## Rhizobium favelukesii ilvC (Ketol-acid reductoisomerase (NADP(+)))

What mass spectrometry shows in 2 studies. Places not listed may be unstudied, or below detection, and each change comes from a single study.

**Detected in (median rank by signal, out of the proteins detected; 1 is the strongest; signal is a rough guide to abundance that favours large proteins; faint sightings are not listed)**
- cultured cells | #100 of 3300 (1 study)

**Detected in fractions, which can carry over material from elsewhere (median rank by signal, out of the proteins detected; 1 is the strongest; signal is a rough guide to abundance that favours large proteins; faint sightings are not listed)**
- cultured cells, cytosol | #55 of 1800 (1 study)
- cultured cells, membranes | #120 of 2800 (1 study)
- cultured cells, culture medium | #190 of 1000 (1 study)